# Chaetomium thermophilum CTHT_0029760 sterol 22-desaturase

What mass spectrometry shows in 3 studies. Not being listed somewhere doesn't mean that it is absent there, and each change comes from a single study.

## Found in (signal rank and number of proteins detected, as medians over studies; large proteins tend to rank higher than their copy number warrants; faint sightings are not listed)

• mycelium; no. 1400 of 3700 (1 study)
• cultured cells; no. 1600 of 5000 (1 study)

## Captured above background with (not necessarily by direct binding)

• SND3-TwinStrep/CCDC47-FLAG pull-down vs wild-type control pull-down, in anti-FLAG pull-downs from Chaetomium thermophilum membranes: quantified only in SND3/CCDC47 IP (n=4)